# ATP6V1E1 – V-type proton ATPase subunit E 1, Equus caballus [A0A9L0T6P7]

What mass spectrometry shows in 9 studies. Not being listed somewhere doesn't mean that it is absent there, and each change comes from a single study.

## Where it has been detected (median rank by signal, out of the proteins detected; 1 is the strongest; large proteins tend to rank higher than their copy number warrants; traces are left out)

yolk sac fluid [rank 220 of 660 (1 study)]
endometrium [rank 430 of 2000 (1 study)]
common digital extensor tendon [rank 970 of 3800 (1 study)]
superficial digital flexor tendon [rank 1100 of 4600 (1 study)]
synovial fluid [rank 420 of 670 (1 study)]
deep digital flexor tendon [rank 1100 of 3900 (1 study)]
right ventricle [rank 1400 of 4600 (1 study)]
left ventricle [rank 1400 of 4500 (1 study)]
myofibroblasts [rank 1300 of 3200 (1 study)]
right atrium [rank 1500 of 3900 (2 studies, 1200 to 1800)]
left atrium [rank 1600 of 3100 (3 studies, 1300 to 1700)]
articular cartilage [rank 1800 of 3000 (1 study)]